# Bacillus subtilis ansB (Aspartate ammonia-lyase)

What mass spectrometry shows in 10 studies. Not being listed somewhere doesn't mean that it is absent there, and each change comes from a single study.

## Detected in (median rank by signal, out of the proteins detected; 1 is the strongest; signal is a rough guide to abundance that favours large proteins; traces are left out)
- cultured cells	rank 150 of 1700 (6 studies, 87 to 720)
- spores	rank 330 of 1300 (1 study)
- spores and germinating cells	rank 400 of 1500 (1 study)
- pellicle biofilm	rank 1000 of 2500 (1 study)

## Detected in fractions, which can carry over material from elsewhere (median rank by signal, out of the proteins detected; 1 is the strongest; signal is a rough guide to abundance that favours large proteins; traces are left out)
- cultured cells, soluble fraction	rank 77 of 1700 (1 study)
- cultured cells, cytosol	rank 210 of 800 (1 study)

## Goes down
- Bacillus subtilis PY79 cells with clean deletion of rsbRA-rsbS and all other stressosome components | 3% ethanol (60 min) vs untreated, in stressosome deletion strain | 1.8× (n=3)
- Bacillus subtilis PY79 cells with stop codons in rsbRA and rsbS and deletion of other stressosome components | 3% ethanol (60 min) vs untreated, in rsbRA/rsbS stop-codon strain | 1.9× (n=3)
- Bacillus subtilis 168 cells grown in LB | transition phase vs late exponential phase, wild type | 2× (n=4)